== ARSA – Sulfatase domain-containing protein in Gallus gallus ==

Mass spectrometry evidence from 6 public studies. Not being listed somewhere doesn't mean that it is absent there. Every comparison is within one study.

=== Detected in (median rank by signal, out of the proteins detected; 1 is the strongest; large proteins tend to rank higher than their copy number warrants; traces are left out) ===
- bursa of Fabricius (Gallus gallus with Reticuloendotheliosis virus) — #3000 of 5600 (1 study)
- brain — #3300 of 6300 (1 study)
- liver — #3000 of 5300 (1 study)
- DT40 cells — #4000 of 6100 (1 study)

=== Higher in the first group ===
- chondrogenic micromass cultures from chicken embryonic limb bud chondroprogenitor cells | day 15 vs day 1 of chondrogenic culture | 5.9× (n=3)
- chondrogenic micromass cultures from chicken embryonic limb bud chondroprogenitor cells | day 6 vs day 1 of chondrogenic culture | 3.5× (n=3)

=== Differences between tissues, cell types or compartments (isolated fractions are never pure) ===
- Gallus gallus embryo cells | migrasomes (collagen) vs cell body | 2× higher (n=3)
- Gallus gallus embryo cells | migrasomes (trypsin) vs cell body | 2.3× higher (n=2)